HEXB (Beta-hexosaminidase) in Oryctolagus cuniculus

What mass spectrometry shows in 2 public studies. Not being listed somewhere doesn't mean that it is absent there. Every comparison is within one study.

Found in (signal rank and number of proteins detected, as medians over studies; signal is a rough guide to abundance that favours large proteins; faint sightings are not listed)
seminal plasma	no. 67 of 460 (1 study)
heart left ventricle	no. 2500 of 4300 (1 study)

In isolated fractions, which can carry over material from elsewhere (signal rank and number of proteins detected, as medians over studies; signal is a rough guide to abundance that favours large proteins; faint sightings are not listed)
sperm, membranes	no. 67 of 680 (1 study)